Protein changes in human A549 cells infected with wild-type influenza A PR8 versus mock

This compares A549 lung cells infected for 24 h at MOI 3 with recombinant influenza A/PR/8/34 virus carrying its wild-type NS1 against mock-infected cells. PR8 NS1 binds the host 3'-end processing factor CPSF4 only weakly. It changes polyadenylation sites on host mRNAs without a strong shutoff of host gene expression.

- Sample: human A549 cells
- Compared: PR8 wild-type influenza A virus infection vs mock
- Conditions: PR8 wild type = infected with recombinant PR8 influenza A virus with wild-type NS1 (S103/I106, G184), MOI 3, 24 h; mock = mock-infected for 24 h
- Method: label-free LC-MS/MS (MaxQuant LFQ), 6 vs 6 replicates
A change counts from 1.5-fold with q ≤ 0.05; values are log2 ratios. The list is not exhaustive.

Of 4588 proteins tested, 120 were higher and 274 lower in “PR8 wild type” than in “mock”.

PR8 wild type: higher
gene	protein_name	matched_species	log2_ratio
NS	Non-structural protein 1	Influenza A virus	+13.0
HA	Hemagglutinin	Influenza A virus	+12.1
NP	Nucleoprotein	Influenza A virus	+9.9
PB2	Polymerase basic protein 2	Influenza A virus	+9.4
M	Matrix protein 1	Influenza A virus	+8.8
PA	Polymerase acidic protein	Influenza A virus	+8.7
PB1	RNA-directed RNA polymerase catalytic subunit	Influenza A virus	+7.8
HERC5	E3 ISG15--protein ligase HERC5	Homo sapiens	+4.4
MX1	Interferon-induced GTP-binding protein Mx1	Homo sapiens	+3.4
RIGI	Antiviral innate immune response receptor RIG-I	Homo sapiens	+2.5
PLAU	Urokinase-type plasminogen activator	Homo sapiens	+1.8
TRIM21	E3 ubiquitin-protein ligase TRIM21	Homo sapiens	+1.8
ANGPTL4	Angiopoietin-related protein 4	Homo sapiens	+1.6
B2M	Beta-2-microglobulin	Homo sapiens	+1.6
APOL2	Apolipoprotein L2	Homo sapiens	+1.6
DTX3L	E3 ubiquitin-protein ligase DTX3L	Homo sapiens	+1.4
SDC4	Syndecan-4	Homo sapiens	+1.4
WARS1	Tryptophan--tRNA ligase, cytoplasmic	Homo sapiens	+1.4
FTH1	Ferritin heavy chain	Homo sapiens	+1.3
GABARAPL2	Gamma-aminobutyric acid receptor-associated protein-like 2	Homo sapiens	+1.2
TAP1	Antigen peptide transporter 1	Homo sapiens	+1.2
PPP2R5A	Serine/threonine-protein phosphatase 2A 56 kDa regulatory subunit alpha isoform	Homo sapiens	+1.2
PARP9	Protein mono-ADP-ribosyltransferase PARP9	Homo sapiens	+1.2
RIDA	2-iminobutanoate/2-iminopropanoate deaminase	Homo sapiens	+1.1
TMED2	Transmembrane emp24 domain-containing protein 2	Homo sapiens	+1.1
SOD2	Superoxide dismutase [Mn], mitochondrial	Homo sapiens	+1.1
UBE2L6	Ubiquitin/ISG15-conjugating enzyme E2 L6	Homo sapiens	+1.1
TXNRD2	Thioredoxin reductase 2, mitochondrial	Homo sapiens	+1.1
SLFN5	Schlafen family member 5	Homo sapiens	+1.1
TDRD7	Tudor domain-containing protein 7	Homo sapiens	+1.1
SEC61B	Protein transport protein Sec61 subunit beta	Homo sapiens	+1.1
FTL	Ferritin light chain	Homo sapiens	+1.1
JUNB	Transcription factor JunB	Homo sapiens	+1.0
NCOA7	Nuclear receptor coactivator 7	Homo sapiens	+1.0
PHLDA1	Pleckstrin homology-like domain family A member 1	Homo sapiens	+1.0
CCN1	CCN family member 1	Homo sapiens	+1.0
PCF11	Pre-mRNA cleavage complex 2 protein Pcf11	Homo sapiens	+1.0
PSMB8	Proteasome subunit beta type-8	Homo sapiens	+1.0
DCP1A	mRNA-decapping enzyme 1A	Homo sapiens	+1.0
CMC1	COX assembly mitochondrial protein homolog	Homo sapiens	+1.0
NMES1	Normal mucosa of esophagus-specific gene 1 protein	Homo sapiens	+1.0
BAG3	BAG family molecular chaperone regulator 3	Homo sapiens	+1.0
SMIM20	Small integral membrane protein 20	Homo sapiens	+0.9
FBLN1	Fibulin-1	Homo sapiens	+0.9
CGAS	Cyclic GMP-AMP synthase	Homo sapiens	+0.9
ARHGAP26	Rho GTPase-activating protein 26	Homo sapiens	+0.9
HINT2	Adenosine 5'-monophosphoramidase HINT2	Homo sapiens	+0.8
LAMTOR3	Ragulator complex protein LAMTOR3	Homo sapiens	+0.8
MAP1LC3B2/MAP1LC3B	Microtubule-associated protein 1 light chain 3 beta 2	Homo sapiens	+0.8
MVK	Mevalonate kinase	Homo sapiens	+0.8
SELENOF	Selenoprotein F	Homo sapiens	+0.8
LAP3	Cytosol aminopeptidase	Homo sapiens	+0.8
AKR1D1	Aldo-keto reductase family 1 member D1	Homo sapiens	+0.8
SH3GLB1	Endophilin-B1	Homo sapiens	+0.8
SSR3	Translocon-associated protein subunit gamma	Homo sapiens	+0.8
TYMP	Thymidine phosphorylase	Homo sapiens	+0.8
CDC26	Anaphase-promoting complex subunit CDC26	Homo sapiens	+0.8
NIPSNAP3A	Protein NipSnap homolog 3A	Homo sapiens	+0.8
MXRA7	Matrix-remodeling-associated protein 7	Homo sapiens	+0.8
CSRP1	Cysteine and glycine-rich protein 1	Homo sapiens	+0.8
BOLA3	BolA-like protein 3	Homo sapiens	+0.7
B3GAT3	Galactosylgalactosylxylosylprotein 3-beta-glucuronosyltransferase 3	Homo sapiens	+0.7
EBP	3-beta-hydroxysteroid-Delta(8),Delta(7)-isomerase	Homo sapiens	+0.7
CA8	Carbonic anhydrase-related protein	Homo sapiens	+0.7
SDAD1	Protein SDA1 homolog	Homo sapiens	+0.7
C11orf54	Ester hydrolase C11orf54	Homo sapiens	+0.7
HMGN2	Non-histone chromosomal protein HMG-17	Homo sapiens	+0.7
VAMP3	Vesicle-associated membrane protein 3	Homo sapiens	+0.7
LAMTOR4	Ragulator complex protein LAMTOR4	Homo sapiens	+0.7
PRSS23	Serine protease 23	Homo sapiens	+0.7
KLC4	Kinesin light chain 4	Homo sapiens	+0.7
RAB4A	Ras-related protein Rab-4A	Homo sapiens	+0.7
IFI35	Interferon-induced 35 kDa protein	Homo sapiens	+0.7
ICMT	Protein-S-isoprenylcysteine O-methyltransferase	Homo sapiens	+0.7
GMDS	GDP-mannose 4,6 dehydratase	Homo sapiens	+0.7
PURB	Transcriptional regulator protein Pur-beta	Homo sapiens	+0.7
RHOC	Rho-related GTP-binding protein RhoC	Homo sapiens	+0.7
PPM1F	Protein phosphatase 1F	Homo sapiens	+0.7
HSPA1A/HSPA1B	Heat shock 70 kDa protein 1A	Homo sapiens	+0.7
NDUFA8	NADH dehydrogenase [ubiquinone] 1 alpha subcomplex subunit 8	Homo sapiens	+0.7
DNAJB4	DnaJ homolog subfamily B member 4	Homo sapiens	+0.7
NDUFB8	NADH dehydrogenase [ubiquinone] 1 beta subcomplex subunit 8, mitochondrial	Homo sapiens	+0.6
PCBP2	Poly(rC)-binding protein 2	Homo sapiens	+0.6
CD99L2	CD99 antigen-like protein 2	Homo sapiens	+0.6
CIR1	Corepressor interacting with RBPJ 1	Homo sapiens	+0.6
HSPB8	Heat shock protein beta-8	Homo sapiens	+0.6
ALDH1L2	Mitochondrial 10-formyltetrahydrofolate dehydrogenase	Homo sapiens	+0.6
HMGN3	High mobility group nucleosome-binding domain-containing protein 3	Homo sapiens	+0.6
SERPINE1	Plasminogen activator inhibitor 1	Homo sapiens	+0.6
IMPACT	Protein IMPACT	Homo sapiens	+0.6
ZNF579	Zinc finger protein 579	Homo sapiens	+0.6
TAPBP	Tapasin	Homo sapiens	+0.6
TBCB	Tubulin-folding cofactor B	Homo sapiens	+0.6
TUFM	Elongation factor Tu, mitochondrial	Homo sapiens	+0.6
ECSIT	Evolutionarily conserved signaling intermediate in Toll pathway, mitochondrial	Homo sapiens	+0.6
BABAM1	BRISC and BRCA1-A complex member 1	Homo sapiens	+0.6
BCAP29	B-cell receptor-associated protein 29	Homo sapiens	+0.6
CKMT1A	Creatine kinase U-type, mitochondrial	Homo sapiens	+0.6
NT5C2	Cytosolic purine 5'-nucleotidase	Homo sapiens	+0.6
PON3	Serum paraoxonase/lactonase 3	Homo sapiens	+0.6
MCFD2	Multiple coagulation factor deficiency protein 2	Homo sapiens	+0.6
ERAP1	Endoplasmic reticulum aminopeptidase 1	Homo sapiens	+0.6
RCN1	Reticulocalbin-1	Homo sapiens	+0.6
TMA7	Translation machinery-associated protein 7	Homo sapiens	+0.6
CLU	Clusterin	Homo sapiens	+0.6
RANBP1	Ran-specific GTPase-activating protein	Homo sapiens	+0.6
MT-CO2	Cytochrome c oxidase subunit 2	Homo sapiens	+0.6
RHOA	Transforming protein RhoA	Homo sapiens	+0.6
FIP1L1	Pre-mRNA 3'-end-processing factor FIP1	Homo sapiens	+0.6
RP2	Protein XRP2	Homo sapiens	+0.6
AKAP10	A-kinase anchor protein 10, mitochondrial	Homo sapiens	+0.6
AHSA1	Activator of 90 kDa heat shock protein ATPase homolog 1	Homo sapiens	+0.6
TMEM205	Transmembrane protein 205	Homo sapiens	+0.6
MGAT1	Alpha-1,3-mannosyl-glycoprotein 2-beta-N-acetylglucosaminyltransferase	Homo sapiens	+0.6
FKBP2	Peptidyl-prolyl cis-trans isomerase FKBP2	Homo sapiens	+0.6
SMAP1	Stromal membrane-associated protein 1	Homo sapiens	+0.6
NDUFS3	NADH dehydrogenase [ubiquinone] iron-sulfur protein 3, mitochondrial	Homo sapiens	+0.6
PPIB	Peptidyl-prolyl cis-trans isomerase B	Homo sapiens	+0.6

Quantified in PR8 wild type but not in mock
gene	protein_name	replicates_detected
IFIT1	Antiviral innate immune response effector IFIT1	6/6
GTSE1	G2 and S phase-expressed protein 1	6/6

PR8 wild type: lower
gene	protein	log2_ratio
NRCAM	Neuronal cell adhesion molecule	-5.4
MLPH	Melanophilin	-3.8
GLG1	Golgi apparatus protein 1	-2.8
SCD	Stearoyl-CoA desaturase	-2.7
LAMC1	Laminin subunit gamma-1	-2.2
MET	Hepatocyte growth factor receptor	-2.0
CKS2	Cyclin-dependent kinases regulatory subunit 2	-2.0
CCNB2	G2/mitotic-specific cyclin-B2	-1.9
ATAD2	ATPase family AAA domain-containing protein 2	-1.9
SDC1	Syndecan-1	-1.9
TCAF1	TRPM8 channel-associated factor 1	-1.8
CYP24A1	1,25-dihydroxyvitamin D(3) 24-hydroxylase, mitochondrial	-1.7
DLGAP5	Disks large-associated protein 5	-1.7
ANKRD52	Serine/threonine-protein phosphatase 6 regulatory ankyrin repeat subunit C	-1.6
CCNB1	G2/mitotic-specific cyclin-B1	-1.6
PNO1	RNA-binding protein PNO1	-1.5
MTERF3	Transcription termination factor 3, mitochondrial	-1.4
DDX56	Probable ATP-dependent RNA helicase DDX56	-1.4
P4HA2	Prolyl 4-hydroxylase subunit alpha-2	-1.4
SPAG5	Sperm-associated antigen 5	-1.4
HAVCR1	Hepatitis A virus cellular receptor 1	-1.4
NBEAL2	Neurobeachin-like protein 2	-1.3
TNS4	Tensin-4	-1.3
DSP	Desmoplakin	-1.3
TYMS	Thymidylate synthase	-1.3
LAMA5	Laminin subunit alpha-5	-1.3
CDC45	Cell division control protein 45 homolog	-1.3
TTC17	Tetratricopeptide repeat protein 17	-1.3
PPP2R1B	Serine/threonine-protein phosphatase 2A 65 kDa regulatory subunit A beta isoform	-1.2
C11orf98	Uncharacterized protein C11orf98	-1.2
HECTD1	E3 ubiquitin-protein ligase HECTD1	-1.2
CDC123	Translation initiation factor eIF2 assembly protein	-1.2
CCDC137	Coiled-coil domain-containing protein 137	-1.2
TXNDC9	Thioredoxin domain-containing protein 9	-1.2
AXL	Tyrosine-protein kinase receptor UFO	-1.2
POLE	DNA polymerase epsilon catalytic subunit A	-1.2
HLTF	Helicase-like transcription factor	-1.1
FADS2	Acyl-CoA 6-desaturase	-1.1
MKI67	Proliferation marker protein Ki-67	-1.1
AGRN	Agrin	-1.1
PLK1	Serine/threonine-protein kinase PLK1	-1.1
SYNM	Synemin	-1.1
MORF4L1	Mortality factor 4-like protein 1	-1.1
HMCES	Abasic site processing protein HMCES	-1.1
PFKFB3	6-phosphofructo-2-kinase/fructose-2,6-bisphosphatase 3	-1.1
SFSWAP	Splicing factor, suppressor of white-apricot homolog	-1.1
MAD2L1	Mitotic spindle assembly checkpoint protein MAD2A	-1.1
POLDIP3	Polymerase delta-interacting protein 3	-1.1
NOB1	RNA-binding protein NOB1	-1.1
DAPK1	Death-associated protein kinase 1	-1.1
UNC13D	Protein unc-13 homolog D	-1.1
CPEB2/CPEB3	Cytoplasmic polyadenylation element-binding protein 2	-1.1
URGCP	Up-regulator of cell proliferation	-1.1
NRP2	Neuropilin-2	-1.1
UTP14A	U3 small nucleolar RNA-associated protein 14 homolog A	-1.0
RPL22L1	Ribosomal protein eL22-like	-1.0
SPC24	Kinetochore protein Spc24	-1.0
IWS1	Protein IWS1 homolog	-1.0
AURKA	Aurora kinase A	-1.0
STXBP4	Syntaxin-binding protein 4	-1.0
YBX3	Y-box-binding protein 3	-1.0
FAR1	Fatty acyl-CoA reductase 1	-1.0
DDX49	Probable ATP-dependent RNA helicase DDX49	-1.0
PLBD2	Putative phospholipase B-like 2	-1.0
CHD8	Chromodomain-helicase-DNA-binding protein 8	-1.0
GPC1	Glypican-1	-1.0
MED11	Mediator of RNA polymerase II transcription subunit 11	-1.0
TRUB2	Pseudouridylate synthase TRUB2, mitochondrial	-1.0
MED29	Mediator of RNA polymerase II transcription subunit 29	-1.0
HPGD	15-hydroxyprostaglandin dehydrogenase [NAD(+)]	-1.0
LRRC41	Leucine-rich repeat-containing protein 41	-1.0
MB21D2	Nucleotidyltransferase MB21D2	-1.0
UBTF	Nucleolar transcription factor 1	-1.0
CLK1	Dual specificity protein kinase CLK1	-0.9
KLKB1	Plasma kallikrein	-0.9
PINX1	PIN2/TERF1-interacting telomerase inhibitor 1	-0.9
FADD	FAS-associated death domain protein	-0.9
HUS1	Checkpoint protein HUS1	-0.9
BAAT	Bile acid-CoA:amino acid N-acyltransferase	-0.9
CHTOP	Chromatin target of PRMT1 protein	-0.9
ZNF281	Zinc finger protein 281	-0.9
DUSP11	RNA/RNP complex-1-interacting phosphatase	-0.9
CENPF	Centromere protein F	-0.9
STAT3	Signal transducer and activator of transcription 3	-0.9
GEMIN6	Gem-associated protein 6	-0.9
JAG1	Protein jagged-1	-0.9
RHPN2	Rhophilin-2	-0.9
BICC1	Protein bicaudal C homolog 1	-0.9
UCK2	Uridine-cytidine kinase 2	-0.9
BRD2	Bromodomain-containing protein 2	-0.9
SHKBP1	SH3KBP1-binding protein 1	-0.8
MADD	MAP kinase-activating death domain protein	-0.8
FASTKD2	FAST kinase domain-containing protein 2, mitochondrial	-0.8
CTU2	Cytoplasmic tRNA 2-thiolation protein 2	-0.8
SPART	Spartin	-0.8
DHX8	ATP-dependent RNA helicase DHX8	-0.8
ERBIN	Erbin	-0.8
SNUPN	Snurportin-1	-0.8
TIPIN	TIMELESS-interacting protein	-0.8
MTUS1	Microtubule-associated tumor suppressor 1	-0.8
FAT1	Protocadherin Fat 1	-0.8
TPX2	Targeting protein for Xklp2	-0.8
UTP11	Probable U3 small nucleolar RNA-associated protein 11	-0.8
PCLAF	PCNA-associated factor	-0.8
HPS3	BLOC-2 complex member HPS3	-0.8
RBM47	RNA-binding protein 47	-0.8
TGOLN2	Trans-Golgi network integral membrane protein 2	-0.8
MPC2	Mitochondrial pyruvate carrier 2	-0.8
BUB1B	Mitotic checkpoint serine/threonine-protein kinase BUB1 beta	-0.8
HELLS	Lymphoid-specific helicase	-0.8
NME7	Nucleoside diphosphate kinase homolog 7	-0.8
TAF2	Transcription initiation factor TFIID subunit 2	-0.8
NUP188	Nucleoporin NUP188	-0.8
SBNO1	Protein strawberry notch homolog 1	-0.8
PLD3	5'-3' exonuclease PLD3	-0.8
AKAP13	A-kinase anchor protein 13	-0.8
PREPL	Prolyl endopeptidase-like	-0.8
PRORP	Mitochondrial ribonuclease P catalytic subunit	-0.8
ASCC1	Activating signal cointegrator 1 complex subunit 1	-0.8
NOL10	Nucleolar protein 10	-0.8
GNL3L	Guanine nucleotide-binding protein-like 3-like protein	-0.8
HSBP1	Heat shock factor-binding protein 1	-0.8
ATG12	Ubiquitin-like protein ATG12	-0.8
SRXN1	Sulfiredoxin-1	-0.8
HIGD2A	HIG1 domain family member 2A, mitochondrial	-0.8
GTF2B	Transcription initiation factor IIB	-0.8
TMSB10	Thymosin beta-10	-0.7
SLC12A2	Solute carrier family 12 member 2	-0.7
KIN	DNA/RNA-binding protein KIN17	-0.7
INCENP	Inner centromere protein	-0.7
SAP30BP	SAP30-binding protein	-0.7
RRM1	Ribonucleoside-diphosphate reductase large subunit	-0.7
SNX17	Sorting nexin-17	-0.7
SAAL1	Protein SAAL1	-0.7
FANCI	Fanconi anemia group I protein	-0.7
PDCD2L	Programmed cell death protein 2-like	-0.7
RPF1	Ribosome production factor 1	-0.7
RPL26L1	Ribosomal protein uL24-like	-0.7
PRPF38A	Pre-mRNA-splicing factor 38A	-0.7
SLC39A10	Zinc transporter ZIP10	-0.7
PLOD1	Procollagen-lysine,2-oxoglutarate 5-dioxygenase 1	-0.7
ERI1	3'-5' exoribonuclease 1	-0.7
MGAT2	Alpha-1,6-mannosyl-glycoprotein 2-beta-N-acetylglucosaminyltransferase	-0.7
TRIM28	Transcription intermediary factor 1-beta	-0.7
ATP6AP1	V-type proton ATPase subunit S1	-0.7
TTK	Dual specificity protein kinase TTK	-0.7
KLHDC4	Kelch domain-containing protein 4	-0.7
PDCL	Phosducin-like protein	-0.7
CYBC1	Cytochrome b-245 chaperone 1	-0.7
CCZ1/CCZ1B	Vacuolar fusion protein CCZ1 homolog	-0.7
EMG1	Ribosomal RNA small subunit methyltransferase NEP1	-0.7
HAUS6	HAUS augmin-like complex subunit 6	-0.7
LIPA	Lysosomal acid lipase/cholesteryl ester hydrolase	-0.7
TMEM14C	Transmembrane protein 14C	-0.7
SPDL1	Protein Spindly	-0.7
JAK1	Tyrosine-protein kinase JAK1	-0.7
TTI1	TELO2-interacting protein 1 homolog	-0.7
NRBP1	Nuclear receptor-binding protein	-0.7
RBPMS	RNA-binding protein with multiple splicing	-0.7
PTGS2	Prostaglandin G/H synthase 2	-0.7
NAA40	N-alpha-acetyltransferase 40	-0.7
ZNF687	Zinc finger protein 687	-0.7
CSNK1A1	Casein kinase I isoform alpha	-0.7
PSMG2	Proteasome assembly chaperone 2	-0.7
EZH2	Histone-lysine N-methyltransferase EZH2	-0.7
DDX28	Probable ATP-dependent RNA helicase DDX28	-0.7
EXOC6	Exocyst complex component 6	-0.7
DAPK3	Death-associated protein kinase 3	-0.7
NOL7	U3 small nucleolar RNA-associated protein NOL7	-0.7
POLRMT	DNA-directed RNA polymerase, mitochondrial	-0.7
HMOX1	Heme oxygenase 1	-0.7
BUD31	Protein BUD31 homolog	-0.7
ACTR1B	Beta-centractin	-0.6
ZC3H14	Zinc finger CCCH domain-containing protein 14	-0.6
ARMC6	Armadillo repeat-containing protein 6	-0.6
COMMD3	COMM domain-containing protein 3	-0.6
FNDC3B	Fibronectin type III domain-containing protein 3B	-0.6
GNL2	Nucleolar GTP-binding protein 2	-0.6
INTS1	Integrator complex subunit 1	-0.6
DHX37	Probable ATP-dependent RNA helicase DHX37	-0.6
NUCB1	Nucleobindin-1	-0.6
KIF2C	Kinesin-like protein KIF2C	-0.6
IRF2BP2	Interferon regulatory factor 2-binding protein 2	-0.6
TOP2A	DNA topoisomerase 2-alpha	-0.6
CDC20	Cell division cycle protein 20 homolog	-0.6
MAN1B1	Endoplasmic reticulum mannosyl-oligosaccharide 1,2-alpha-mannosidase	-0.6
WDR74	WD repeat-containing protein 74	-0.6
YIPF3	Protein YIPF3	-0.6
PUM1	Pumilio homolog 1	-0.6
EHMT1	Histone-lysine N-methyltransferase EHMT1	-0.6
WDR43	WD repeat-containing protein 43	-0.6
YBX1	Y-box-binding protein 1	-0.6
ATXN10	Ataxin-10	-0.6
DHX32	Putative pre-mRNA-splicing factor ATP-dependent RNA helicase DHX32	-0.6
TOR3A	Torsin-3A	-0.6
UTP20	Small subunit processome component 20 homolog	-0.6
METTL3	N(6)-adenosine-methyltransferase catalytic subunit METTL3	-0.6
ANKRD17	Ankyrin repeat domain-containing protein 17	-0.6
RNF40	E3 ubiquitin-protein ligase BRE1B	-0.6
RPS6KB1	Ribosomal protein S6 kinase beta-1	-0.6
ITPK1	Inositol-tetrakisphosphate 1-kinase	-0.6
SELENON	Selenoprotein N	-0.6
TOMM6	Mitochondrial import receptor subunit TOM6 homolog	-0.6
H1-2	Histone H1.2	-0.6
CTU1	Cytoplasmic tRNA 2-thiolation protein 1	-0.6
TSPYL1	Testis-specific Y-encoded-like protein 1	-0.6
RFC3	Replication factor C subunit 3	-0.6
PUM3	Pumilio homolog 3	-0.6
BYSL	Bystin	-0.6
CCDC59	Thyroid transcription factor 1-associated protein 26	-0.6
LTV1	Protein LTV1 homolog	-0.6
SMG6	Telomerase-binding protein EST1A	-0.6
PRIM1	DNA primase small subunit	-0.6
MRTFB	Myocardin-related transcription factor B	-0.6
ORC6	Origin recognition complex subunit 6	-0.6
SNF8	Vacuolar-sorting protein SNF8	-0.6
CALCOCO2	Calcium-binding and coiled-coil domain-containing protein 2	-0.6

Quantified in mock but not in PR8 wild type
gene	protein	replicates_detected
TRAPPC2L	Trafficking protein particle complex subunit 2-like protein	5/6
HDAC7	Histone deacetylase 7	5/6
ALDOC	Fructose-bisphosphate aldolase C	6/6
PTPRF	Receptor-type tyrosine-protein phosphatase F	6/6
MYO10	Unconventional myosin-X	6/6
SLX9	Ribosome biogenesis protein SLX9 homolog	6/6
MUC5B	Mucin-5B	6/6
TIMM17A	Mitochondrial import inner membrane translocase subunit Tim17-A	6/6
ADGRG6	Adhesion G-protein coupled receptor G6	6/6
MPG	DNA-3-methyladenine glycosylase	5/6
COX11	Cytochrome c oxidase assembly protein COX11, mitochondrial	6/6
DCDC2	Doublecortin domain-containing protein 2	6/6
IVNS1ABP	Influenza virus NS1A-binding protein	5/6
METTL14	N(6)-adenosine-methyltransferase non-catalytic subunit METTL14	5/6
MAGED1	Melanoma-associated antigen D1	6/6
SYF2	Pre-mRNA-splicing factor SYF2	5/6
RAB9A	Ras-related protein Rab-9A	5/6
AMD1	S-adenosylmethionine decarboxylase proenzyme	6/6
GGA2	ADP-ribosylation factor-binding protein GGA2	6/6
CHEK1	Serine/threonine-protein kinase Chk1	5/6
PIGG	GPI ethanolamine phosphate transferase 2, catalytic subunit	5/6
ISCA1	Iron-sulfur cluster assembly 1 homolog, mitochondrial	5/6
STEEP1	STING ER exit protein	5/6
EEF2K	Eukaryotic elongation factor 2 kinase	5/6
RBM7	RNA-binding protein 7	6/6
PCDH9	Protocadherin-9	6/6
C7orf25	UPF0415 protein C7orf25	5/6
HSPG2	Basement membrane-specific heparan sulfate proteoglycan core protein	6/6
C14orf119	Uncharacterized protein C14orf119	6/6
GRAMD1B	Protein Aster-B	6/6
SMYD3	Histone-lysine N-methyltransferase SMYD3	6/6
SUGP1	SURP and G-patch domain-containing protein 1	6/6
PLIN2	Perilipin-2	6/6
CCND3	G1/S-specific cyclin-D3	6/6
TOP3A	DNA topoisomerase 3-alpha	5/6
TPPP	Tubulin polymerization-promoting protein	5/6
ATR	Serine/threonine-protein kinase ATR	6/6
GCC1	GRIP and coiled-coil domain-containing protein 1	5/6
GATD1	Glutamine amidotransferase-like class 1 domain-containing protein 1	5/6
GGCX	Vitamin K-dependent gamma-carboxylase	5/6
FZD2/FZD7	Frizzled-2	5/6
TSR3	18S rRNA aminocarboxypropyltransferase	5/6
MCL1	Induced myeloid leukemia cell differentiation protein Mcl-1	5/6
ARL4C	ADP-ribosylation factor-like protein 4C	5/6
BLTP3B	Bridge-like lipid transfer protein family member 3B	5/6
UBR1	E3 ubiquitin-protein ligase UBR1	6/6
SIL1	Nucleotide exchange factor SIL1	5/6
ABHD6	Monoacylglycerol lipase ABHD6	6/6
MAPK8	Mitogen-activated protein kinase 8	5/6
THAP11	THAP domain-containing protein 11	5/6
KIF20B	Kinesin-like protein KIF20B	6/6
ZNHIT2	Zinc finger HIT domain-containing protein 2	5/6
PPP3CB	Serine/threonine-protein phosphatase 2B catalytic subunit beta isoform	5/6
FARP2	FERM, ARHGEF and pleckstrin domain-containing protein 2	5/6
APC	Adenomatous polyposis coli protein	6/6
SKA1	SKA complex subunit 1	5/6
DNAAF2	Protein kintoun	5/6

Aside from the viral proteins themselves, the interferon-stimulated proteins HERC5, MX1, RIG-I, IFIT1 and TRIM21 rise, HERC5 and MX1 most strongly. Falling proteins include mitotic and S-phase proteins (CCNB1, CCNB2, CDC45, TYMS, DLGAP5), SCD, adhesion or basement-membrane proteins such as NRCAM and laminins, and the receptor MET.